# Sfp51E – Seminal fluid protein 51E, Drosophila melanogaster

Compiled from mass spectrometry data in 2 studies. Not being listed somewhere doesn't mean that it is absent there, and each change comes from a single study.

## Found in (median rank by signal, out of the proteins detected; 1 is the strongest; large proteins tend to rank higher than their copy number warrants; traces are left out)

  female reproductive tract [#270 of 1700 (1 study)]
  male accessory gland [#410 of 1500 (1 study)]

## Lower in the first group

  mating with iab-6cocu males vs mating with wild-type males, in reproductive tract of adult mated female Drosophila melanogaster with ovaries removed: 1.6x (n=5)
  P. entomophila infection (16 h) vs uninfected, in dissected guts of adult male Drosophila melanogaster: 3.8x (n=5)